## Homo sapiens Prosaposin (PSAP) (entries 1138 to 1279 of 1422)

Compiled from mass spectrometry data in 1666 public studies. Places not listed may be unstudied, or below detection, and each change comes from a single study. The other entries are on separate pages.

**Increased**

• 30 days of differentiation vs undifferentiated stem cells — human neocortex-derived neuroepithelial stem cell cultures — 2.9-fold (n=3)
• 60 days of differentiation vs undifferentiated stem cells — human neocortex-derived neuroepithelial stem cell cultures — 7-fold (n=3)
• 90 days of differentiation vs undifferentiated stem cells — human neocortex-derived neuroepithelial stem cell cultures — 7.7-fold (n=3)
• 120 days of differentiation vs undifferentiated stem cells — human neocortex-derived neuroepithelial stem cell cultures — 5.8-fold (n=2)
• TXNIP knockout vs non-targeting control — serum-free conditioned medium (secretome) of human DLD1 colorectal cancer cells — 1.7-fold (n=3)
• embryoid body differentiation vs undifferentiated stem cells — embryoid bodies differentiated from human HS980 embryonic stem cells vs human HS980 embryonic stem cells — 1.3-fold (n=3)
• UVA irradiation (7 days) vs unirradiated — primary normal human epidermal keratinocytes (NHEK) expanded in culture — 1.6-fold (n=3)
• doxycycline-induced EWSR1-FLI1 knockdown vs untreated — human EW-1 Ewing sarcoma cells with doxycycline-inducible EWSR1-FLI1 shRNA — 2.2-fold (n=3)
• doxycycline-induced EWSR1-FLI1 knockdown vs untreated — human EW-22 Ewing sarcoma cells with doxycycline-inducible EWSR1-FLI1 shRNA — 1.7-fold (n=3)
• 5 µM DDI199 (48 h) vs untreated — patient-derived GNS166 glioma stem cells — 2.4-fold (n=3)
• 5 µM FRB44 vs untreated — patient-derived GNS166 glioma stem cells cultured as adherent neural stem cell cultures — 1.5-fold (n=4)
• 5 µM FRB56 vs untreated — patient-derived GNS166 glioma stem cells cultured as adherent neural stem cell cultures — 1.7-fold (n=4)
• YRDC knockdown vs control knockdown, both in high threonine medium — human GSC456 glioblastoma stem cells — 1.6-fold (n=4)
• conditioned medium from UVA-irradiated NHEK vs from non-irradiated NHEK — human HaCaT keratinocyte cell line — 1.7-fold (n=7)
• chloroquine vs untreated — human Hap1 cells — 4.1-fold (n=2)
• chloroquine vs untreated, both DDI2 knockout — human Hap1 cells — 2.8-fold (n=2)
• gefitinib-resistant HCC827/GR vs parental HCC827 — human HCC827 lung adenocarcinoma cells — 1.7-fold (n=3)
• TGFB1 (10 ng/mL, 48 h) vs untreated — human HCCLM3 hepatocellular carcinoma cells — 2-fold (n=3)
• CSC-enriched spheroids in serum-free 3D culture vs adherent parental cells in serum-containing medium — human HCT116 colorectal cancer cells — 1.8-fold (n=3)
• chronic heat stress 39 °C for 4 days vs 37 °C, Hsp90β knockout — human HEK293T cells — 1.6-fold (n=3)
• 14 days on 2D polystyrene vs day 0 — CD34-positive hematopoietic stem cells from mobilized peripheral blood of healthy donors, expanded in vitro — 1.6-fold (n=4)
• 14 days on 3D PDMS scaffolds vs day 0 — CD34-positive hematopoietic stem cells from mobilized peripheral blood of healthy donors, expanded in vitro — 2-fold (n=4)
• day 12 of HC3X differentiation vs day 0 undifferentiated — human induced pluripotent stem cells undergoing hepatogenic differentiation — 2.8-fold (n=4)
• day 20 of HC3X differentiation vs day 0 undifferentiated — human induced pluripotent stem cells undergoing hepatogenic differentiation — 1.8-fold (n=4)
• simvastatin (25 µM, 48 h) vs vehicle control — human HepG2 cells — 2.8-fold (n=3, technical repeats)
• venetoclax-azacitidine resistant subline vs parental — human HL-60 acute myeloid leukemia cells — 2.2-fold (n=4)
• sodium butyrate (0.5 mM, 5 days) vs undifferentiated — human HL-60 clone 15 cells — 1.7-fold (n=4)
• sodium butyrate plus IL-5 (5 days) vs undifferentiated — human HL-60 clone 15 cells — 1.7-fold (n=4)
• RSL3 vs vehicle (DMSO) — human HT-1080 fibrosarcoma cells — 1.4-fold (n=3)
• PHD2 and GSTP1 double knockout vs control — human HT29 colorectal cancer cells — 3.2-fold (n=3)
• ionizing radiation-induced senescence vs proliferating cells — human hTERT RPE-1 retinal pigment epithelial cells — 2.2-fold (n=4)
• 10 mM FAC vs untreated — human Huh7 hepatoma cells — 2-fold (n=4)
• 1 mM FAC with copper vs untreated — human Huh7 hepatoma cells — 1.5-fold (n=4)
• 10 mM FAC with copper vs untreated — human Huh7 hepatoma cells — 1.8-fold (n=4)
• replicative senescent vs proliferative — NP-40-insoluble fraction of human IMR90 lung fibroblasts — 1.8-fold (n=4)
• replicative senescent vs proliferative, both ATP-supplemented — NP-40-insoluble fraction of human IMR90 lung fibroblasts — 1.8-fold (n=4)
• replicative senescent vs proliferative — total lysate of human IMR90 lung fibroblasts — 1.5-fold (n=4)
• DMAG-17 (3 days) vs untreated — proliferative early-passage human IMR90 lung fibroblasts — 1.6-fold (n=3)
• serum starvation (0.01% FBS, 1 day) vs complete medium — proliferative early-passage human IMR90 lung fibroblasts — 1.7-fold (n=3)
• day 1 vs day 0 of neuronal differentiation — H9 human embryonic stem cells differentiating into induced neurons by NGN2 induction — 2.1-fold (n=2)
• day 2 vs day 0 of neuronal differentiation — H9 human embryonic stem cells differentiating into induced neurons by NGN2 induction — 2.8-fold (n=2)
• day 4 vs day 0 of neuronal differentiation — H9 human embryonic stem cells differentiating into induced neurons by NGN2 induction — 3.1-fold (n=2)
• day 6 vs day 0 of neuronal differentiation — H9 human embryonic stem cells differentiating into induced neurons by NGN2 induction — 2.5-fold (n=2); this study has 5 more such comparisons
• 9 days of differentiation vs undifferentiated iPSCs — human iPSC-derived NGN2-induced glial-free excitatory neurons (igNeurons) differentiated from iPSCs — 4.7-fold (n=3)
• day 40 neurons vs undifferentiated iPSCs — human iPSC-derived NGN2-induced glial-free excitatory neurons (igNeurons) differentiated from iPSCs — 5.1-fold (n=3)
• day 7 of neuronal induction vs undifferentiated iPSCs — human iPSC-derived cells carrying doxycycline-inducible NGN2, cultured feeder-free — 2.2-fold (n=3)
• aneurysm tissue without thrombus vs control aorta — infrarenal abdominal aorta tissue from human adults — 2.4-fold (n=5)
• live pathobiont cocktail (24 h) vs no treatment — preterm infant-derived intestinal epithelial organoid monolayers — 1.9-fold (n=3)
• JC polyomavirus infection (day 21) vs mock infection — small extracellular vesicles from the supernatant of human iPSC-derived astrocytes — 2.3-fold (n=4)
• pro-fibrotic conditions (no bFGF, higher seeding density) vs control (bFGF) — decellularized extracellular matrix deposited by iPSC-derived cardiac fibroblasts — 3.5-fold (n=3)
• day 17 of differentiation vs day 0 — human induced pluripotent stem cells differentiated into keratinocytes in culture — 1.5-fold (n=5)
• day 28 of neuronal differentiation vs undifferentiated iPSCs — human KOLF2.1J iPSCs differentiated into neurons in culture — 1.6-fold (n=5)
• day 5 vs day 0 of doxycycline-induced NGN3 differentiation — human NGN3-inducible iPSC-derived neurons (NGN3m line) differentiated in culture — 1.5-fold (n=3)
• day 9 of differentiation vs day 0 iPSCs — human Ff-I01 iPSCs differentiated into hepatocyte-like cells in 2D culture — 2.1-fold (n=3)
• day 11 of differentiation vs day 0 iPSCs — human Ff-I01 iPSCs differentiated into hepatocyte-like cells in 2D culture — 4-fold (n=3)
• day 13 of differentiation vs day 0 iPSCs — human Ff-I01 iPSCs differentiated into hepatocyte-like cells in 2D culture — 4.8-fold (n=3)
• day 17 of differentiation vs day 0 iPSCs — human Ff-I01 iPSCs differentiated into hepatocyte-like cells in 2D culture — 7.6-fold (n=2)
• day 21 of differentiation vs day 0 iPSCs — human Ff-I01 iPSCs differentiated into hepatocyte-like cells in 2D culture — 6.8-fold (n=3)
• pitavastatin (24 h) vs DMSO, in BRAF-inhibitor resistant cells — human K029A melanoma cells — 2.4-fold (n=3)
• pitavastatin (24 h) vs DMSO, in LacZ-expressing cells — chronically BRAF-inhibitor adapted human K029A melanoma cells — 1.7-fold (n=3)
• MYLIP knockdown vs non-targeting control — lysosomes isolated by Lyso-IP from human K562 CRISPRi cells (total lysosomal extract) — 1.6-fold (n=3)
• chromophobe renal cell carcinoma tumour vs adjacent healthy kidney tissue — adjacent non-tumour kidney tissue from patients with chromophobe renal cell carcinoma — 2.6-fold (n=10)
• differentiation day 1 (24 h) vs proliferating myoblasts (day -1) — immortalized human KM155C25 skeletal muscle satellite cells — 4-fold (n=3)
• differentiation day 2 (48 h) vs proliferating myoblasts (day -1) — immortalized human KM155C25 skeletal muscle satellite cells — 2.5-fold (n=3)
• differentiation day 3 (72 h) vs proliferating myoblasts (day -1) — immortalized human KM155C25 skeletal muscle satellite cells — 2.1-fold (n=3)
• differentiation day 4 (96 h) vs proliferating myoblasts (day -1) — immortalized human KM155C25 skeletal muscle satellite cells — 2.2-fold (n=3)
• lymphocyte-rich hepatocellular carcinoma vs adjacent normal tissue — formalin-fixed paraffin-embedded liver tissue from patients with hepatocellular carcinoma — 1.6-fold (n=13)
• hepatocellular carcinoma tumor vs adjacent non-tumorous liver — immune cell-depleted cell pellets (tumor, hepatocyte and stromal cells) from liver tissue of patients with hepatocellular carcinoma — 1.7-fold (n=29)
• severe alcohol-related hepatitis vs healthy liver — RIPA-soluble protein fraction of human liver tissue — 4.5-fold (n=11)
• severe alcohol-related hepatitis vs alcohol-related cirrhosis — RIPA-soluble protein fraction of human liver tissue — 3-fold (n=12)
• severe alcohol-related hepatitis vs healthy liver — RIPA-insoluble protein fraction of human liver tissue — 5.9-fold (n=11)
• day 15 of differentiation vs day 0, wild type — human LUHMES cells differentiated towards neurons in culture — 4.7-fold (n=3)
• M1 macrophages vs monocytes — monocyte-derived myeloid cells from healthy human blood donors vs monocytes from healthy human blood donors — 3-fold (n=3)
• M2 macrophages vs monocytes — monocyte-derived myeloid cells from healthy human blood donors vs monocytes from healthy human blood donors — 2.5-fold (n=3)
• M2a vs M1 polarization, both in 2D culture — human macrophages cultured on type I collagen — 2.3-fold (n=2)
• TGF-β1 (10 days) vs untreated — human MCF10A cells — 2.1-fold (n=2)
• FGF2 (24 h) vs control — human MCF-7 breast cancer cells — 1.5-fold (n=3)
• STARD7 shRNA knockdown vs control shRNA — human MCF7 breast cancer cells — 2-fold (n=3)
• palbociclib (7 days) vs DMSO, in serum-containing medium — human MDA-MB-231 breast cancer cells — 2.6-fold (n=2)
• palbociclib (7 days) vs DMSO, serum-free medium for the last 24 h — human MDA-MB-231 breast cancer cells — 2.4-fold (n=3)
• palbociclib (7 days) vs DMSO — serum-free culture medium of human MDA-MB-231 breast cancer cells — 1.4-fold (n=3)
• TR-57 (150 nM, 48 h) vs DMSO vehicle — human MDA-MB-231 triple-negative breast cancer cells — 1.5-fold (n=11)
• radioresistant vs parental (radiosensitive) — human MDA-MB-231 triple-negative breast cancer cells — 3.1-fold (n=3)
• formalin-fixed paraffin-embedded vs fresh frozen preservation — WHO grade I meningioma tumour tissue from patients — 2.8-fold (n=8)
• day 2 vs day 0 of adipogenic induction, no inhibitor — human mesenchymal stem cells during induced adipogenic differentiation — 2.3-fold (n=3)
• doxycycline-induced EWSR1-FLI1 knockdown vs untreated — human MHH-ES-1 Ewing sarcoma cells with doxycycline-inducible EWSR1-FLI1 shRNA — 2.5-fold (n=3)
• PMA (96 h) vs untreated — human MO3.13 oligodendroglial cell line — 1.6-fold (n=3)
• doxycycline-induced CDS2 knockout vs DMSO vehicle — human MP41 uveal melanoma cells expressing Cas9 with a doxycycline-inducible CDS2 sgRNA — 1.3-fold (n=3)
• differentiation medium vs proliferation medium — immortalized human skeletal muscle cells (7304.1 line) in differentiation medium vs immortalized human skeletal muscle cells (7304.1 line) in proliferation medium — 1.7-fold (n=3)
• IGF1 supplementation vs none, day 8 of differentiation — primary human myotubes differentiated in culture from skeletal muscle myoblasts in serum-free medium — 1.8-fold (n=4)
• day 10 vs day 1 of differentiation, with IGF1 — primary human myotubes differentiated in culture from skeletal muscle myoblasts in serum-free medium — 2.1-fold (n=4)
• ALKAL2 with lorlatinib vs ALKAL2 alone, 24 h — human NB1 neuroblastoma cells — 1.6-fold (n=2)
• IFN-γ (48 h) vs no IFN-γ, both with PTP4A1 siRNA — human NCI-H1944 lung adenocarcinoma cells — 1.3-fold (n=3)
• neural progenitor cells vs pluripotent stem cells — neural progenitor cells differentiated from human induced pluripotent stem cells vs human induced pluripotent stem cells — 1.8-fold (n=6)
• 3D neurosphere culture vs 2D monolayer culture — iPSC-derived neural stem cells from human donors — 1.3-fold (n=5)
• day 21 neural stem cells vs day 0 iPSCs — 3D neural stem cell spheroids derived from human SBAD2 iPSCs by neural induction vs human SBAD2 induced pluripotent stem cells — 1.5-fold (n=5)
• EZH2 inhibitor vs DMSO — human OCI-Ly18 diffuse large B cell lymphoma cells — 3-fold (n=4)
• DOT1L inhibitor plus EZH2 inhibitor vs DMSO — human OCI-Ly18 diffuse large B cell lymphoma cells — 3.5-fold (n=4)
• EZH2 inhibitor vs DMSO — human OCI-Ly7 diffuse large B cell lymphoma cells — 1.8-fold (n=4)
• EZH2 inhibitor vs DMSO — human OCI-Ly8 diffuse large B cell lymphoma cells — 1.7-fold (n=4)
• doxycycline-induced CDS2 knockout vs DMSO vehicle — human OMM2.5 uveal melanoma cells expressing Cas9 with a doxycycline-inducible CDS2 sgRNA — 1.8-fold (n=3)
• MEK inhibitor (72 h) vs DMSO — human high-grade serous ovarian cancer cells — 1.6-fold (n=3)
• wheldone (1 µM, 24 h) vs DMSO — human OVCAR3 ovarian cancer cells — 1.5-fold (n=3)
• RMC-7977 (24 h) vs DMSO — human PANC-1 pancreatic cancer cells — 1.6-fold (n=3)
• RMC-7977 (168 h) vs DMSO — human PANC-1 pancreatic cancer cells — 2-fold (n=3)
• acinar cell carcinoma vs normal — formalin-fixed paraffin-embedded pancreas tissue from people — 1.8-fold (n=9)
• pancreatoblastoma vs normal — formalin-fixed paraffin-embedded pancreas tissue from people — 2.2-fold (n=9)
• pancreatic ductal adenocarcinoma vs normal — formalin-fixed paraffin-embedded pancreas tissue from people — 1.8-fold (n=9)
• sotorasib (3 days) vs DMSO — human pancreatic ductal adenocarcinoma cells — 1.6-fold (n=3)
• sotorasib (5 days) vs DMSO — human pancreatic ductal adenocarcinoma cells — 1.7-fold (n=3)
• 500 nM brequinar (7 days) vs DMSO — human PaTu-8902 pancreatic cancer cells — 1.4-fold (n=3)
• 5 uM brequinar (7 days) vs DMSO — human PaTu-8902 pancreatic cancer cells — 1.6-fold (n=3)
• 5 uM brequinar (24 h) vs DMSO — human PaTu-8988T pancreatic cancer cells — 1.4-fold (n=3)
• IL-1β priming vs unprimed — conditioned medium of placenta-derived mesenchymal stromal cells from human donors — 1.8-fold (n=3)
• doxycycline-induced EWSR1-FLI1 knockdown vs untreated — human POE Ewing sarcoma cells with doxycycline-inducible EWSR1-FLI1 shRNA — 1.5-fold (n=3)
• prostate cancer (all five grades pooled) vs benign prostatic hyperplasia — prostate tissue from men after radical prostatectomy — 1.9-fold (n=5)
• METTL1 knockout vs control — human prostate cancer cell line clones edited with CRISPR-Cas9 — 1.7-fold (n=8)
• day 3 vs day 0 of neuronal induction, 2D culture — human ReNcell neural stem cells differentiated into neurons — 1.7-fold (n=2)
• day 18 vs day 0 of neuronal induction, 2D culture — human ReNcell neural stem cells differentiated into neurons — 1.8-fold (n=2)
• palbociclib 6 days vs 2 days — human RPE1 cells arrested in G1 with palbociclib — 1.4-fold (n=3)
• 10 µM TBBPA vs DMSO (8 days) — in vitro differentiated human SGBS adipocytes — 1.7-fold (n=4)
• differentiated vs undifferentiated, wild type — human SH-SY5Y neuroblastoma cells — 1.7-fold (n=3)
• retinoic acid in 10% FBS for 6 days vs undifferentiated — human SH-SY5Y neuroblastoma cells — 1.7-fold (n=3)
• retinoic acid in 3% FBS for 6 days vs undifferentiated — human SH-SY5Y neuroblastoma cells — 1.9-fold (n=3)
• differentiation for 10 days vs undifferentiated, wild type — human SH-SY5Y neuroblastoma cells — 9.7-fold (n=3)
• long-term endurance training vs untrained, in women — vastus lateralis skeletal muscle of adult women — 1.4-fold (n=8)
• doxycycline-induced EWSR1-FLI1 knockdown vs untreated — human SK-ES-1 Ewing sarcoma cells with doxycycline-inducible EWSR1-FLI1 shRNA — 1.8-fold (n=3)
• abrocitinib 4 weeks vs before treatment, lesional skin — skin tape strips from adults with moderate-to-severe atopic dermatitis, abrocitinib arm — 3.1-fold (n=11)
• primary ciliary dyskinesia vs cystic fibrosis before therapy — sputum of adults and adolescents — 1.8-fold (n=29)
• FB23-2 (8 µM, 24 h) vs DMSO — patient-derived SU-DIPGXIII diffuse midline glioma cells — 2.8-fold (n=3)
• oxaliplatin vs untreated, both with OGT knockdown — human SW620 colorectal cancer cells — 2.1-fold (n=3)
• 300 nM violacein (24 h) vs DMSO vehicle — human T24 bladder cancer cells — 2.3-fold (n=5)
• early-onset Alzheimer's disease vs age-matched cognitively unimpaired younger controls — post-mortem middle temporal lobe grey matter from human donors — 2-fold (n=11)
• late-onset Alzheimer's disease vs age-matched cognitively unimpaired older controls — post-mortem middle temporal lobe grey matter from human donors — 1.6-fold (n=31)
• Sertoli cell only syndrome vs obstructive azoospermia with normal spermatogenesis — formalin-fixed paraffin-embedded testis biopsies from men with azoospermia — 1.6-fold (n=9)
• PMA (24 h) vs untreated — human wild-type THP-1 cells — 2.4-fold (n=4)
• M1 polarisation (IFN-γ and LPS) vs unpolarised M0 — serum-free conditioned medium from PMA-differentiated human THP-1 macrophages — 1.5-fold (n=3)
• PMA-differentiated M0 macrophages vs undifferentiated THP-1 monocytes — PMA-differentiated human THP-1 macrophages vs human THP-1 cells — 7.1-fold (n=3)
• chloroquine vs untreated, both in MAP1LC3B knockout — small extracellular vesicles from human triple-negative breast cancer cells — 1.5-fold (n=2)
• prostratin vs untreated — human U1 promonocytic cells latently infected with HIV-1 — 1.3-fold (n=3)
• DON plus prostratin vs untreated — human U1 promonocytic cells latently infected with HIV-1 — 1.4-fold (n=3)
• temozolomide for 13 days vs untreated — human U251 glioblastoma cells under continuous temozolomide treatment — 1.6-fold (n=5)